**RPL27 (Large ribosomal subunit protein eL27), Gallus gallus**

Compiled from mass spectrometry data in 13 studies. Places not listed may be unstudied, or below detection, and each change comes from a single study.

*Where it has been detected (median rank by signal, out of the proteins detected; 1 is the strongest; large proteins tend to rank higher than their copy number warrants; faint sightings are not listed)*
- midbrain	rank 33 of 5800 (1 study)
- chondrogenic micromass culture	rank 35 of 5900 (1 study)
- upper beak epithelium	rank 130 of 1500 (1 study)
- egg tooth	rank 120 of 1400 (1 study)
- DT40 cells	rank 260 of 5100 (2 studies, 160 to 360)
- DF-1 cells (Gallus gallus with Infectious bursal disease virus)	rank 220 of 2900 (1 study)
- liver	rank 280 of 3300 (2 studies, 240 to 320)
- brain	rank 460 of 6300 (1 study)
- DF-1 cells	rank 420 of 2800 (1 study)
- bursa of Fabricius (Gallus gallus with Reticuloendotheliosis virus)	rank 780 of 5600 (1 study)
- skeletal muscle	rank 380 of 1000 (1 study)
- embryonic fibroblasts	rank 760 of 2300 (1 study)
- breast muscle	rank 670 of 1300 (1 study)

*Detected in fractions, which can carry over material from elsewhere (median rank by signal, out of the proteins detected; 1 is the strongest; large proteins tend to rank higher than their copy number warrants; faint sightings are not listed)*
- DT40 cells, chromatin	rank 1200 of 5700 (1 study)

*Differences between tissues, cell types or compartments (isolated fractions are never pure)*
- migrasomes (collagen) vs cell body [Gallus gallus embryo cells]: 2.3-fold higher (n=3)